== Sus scrofa PUDP – Pseudouridine-5'-phosphatase ==

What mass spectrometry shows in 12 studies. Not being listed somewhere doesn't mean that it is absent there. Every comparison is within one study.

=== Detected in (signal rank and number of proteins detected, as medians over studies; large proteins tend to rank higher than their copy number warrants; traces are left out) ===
cerebral cortex; no. 1100 of 4600 (1 study)
skeletal muscle; no. 1400 of 3000 (1 study)
pancreas; no. 2100 of 6500 (2 studies, 1700 to 2400)
liver; no. 2000 of 5600 (1 study)
heart left ventricle; no. 1700 of 3500 (1 study)
lung; no. 2300 of 6100 (1 study)
fermented sausage (Sus scrofa with Lactococcus lactis); no. 1300 of 1900 (1 study)
left ventricle; no. 2300 of 5000 (1 study)
caudate nucleus; no. 2500 of 5100 (1 study)
lung; no. 2400 of 4600 (1 study)
pancreatic ductal organoids; no. 3200 of 8300 (1 study)
left atrium; no. 2900 of 5200 (1 study)
kidney; no. 2300 of 3300 (1 study)
right atrium; no. 2900 of 5200 (1 study)
right ventricle; no. 2900 of 5000 (1 study)

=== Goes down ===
Duchenne muscular dystrophy model (DMD exon 52 deletion) vs wild type, in skeletal muscle (tibialis cranialis) of 3.5-month-old pigs: 2-fold (n=3)